**DYNLL2 Dynein light chain, Sus scrofa [A0A4X1SJK3]**

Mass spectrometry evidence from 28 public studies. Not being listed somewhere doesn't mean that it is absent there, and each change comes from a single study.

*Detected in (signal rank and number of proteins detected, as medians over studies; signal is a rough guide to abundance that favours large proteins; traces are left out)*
- sperm; rank 11 of 1700 (1 study)
- oocytes; rank 12 of 1700 (1 study)
- glomerulus; rank 37 of 1400 (1 study)
- cecum; rank 160 of 3500 (1 study)
- sperm; rank 110 of 1500 (2 studies, 71 to 140)
- distal colon; rank 330 of 3200 (1 study)
- lung lower lobe; rank 350 of 3200 (1 study)
- caudate nucleus; rank 450 of 5100 (1 study)
- lung upper lobe; rank 370 of 2900 (1 study)
- cerebral cortex; rank 530 of 4600 (1 study)
- airway leukocytes; rank 550 of 2400 (1 study)
- pancreas; rank 1100 of 6900 (1 study)
- right atrium; rank 910 of 5200 (1 study)
- heart; rank 680 of 2400 (1 study)
- right ventricle; rank 1000 of 5000 (1 study)
- endometrium; rank 1000 of 5100 (1 study)
- left atrium; rank 1000 of 5200 (1 study)
- left ventricle; rank 1100 of 5000 (1 study)
- peripheral blood mononuclear cells; rank 820 of 2800 (1 study)
- heart left ventricle; rank 770 of 2400 (2 studies, 470 to 1100)
- pancreatic ductal organoids; rank 1600 of 8300 (1 study)
- jejunum; rank 1100 of 3500 (1 study)
- lung; rank 920 of 2400 (1 study)
- liver; rank 1200 of 3700 (2 studies, 1000 to 1400)
- pituitary gland; rank 1700 of 6400 (1 study)
- heart; rank 800 of 1400 (1 study)
- skeletal muscle; rank 1300 of 3000 (1 study)
- duodenum; rank 1500 of 3500 (1 study)
- granulosa cells; rank 1600 of 4300 (1 study)
- fermented sausage (Sus scrofa with Lactococcus lactis); rank 1200 of 1900 (1 study)
- vocal fold; rank 1100 of 1600 (1 study)
- stomach pylorus; rank 1700 of 3000 (1 study)
- anterior pituitary cells; rank 3800 of 6400 (1 study)
- longissimus dorsi muscle; rank 3500 of 5100 (1 study)

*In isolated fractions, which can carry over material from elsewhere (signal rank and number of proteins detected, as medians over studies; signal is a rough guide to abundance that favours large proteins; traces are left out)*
- gastric parietal cells, stimulation-associated vesicles; rank 570 of 2400 (1 study)
- gastric parietal cells, tubulovesicles; rank 600 of 2400 (1 study)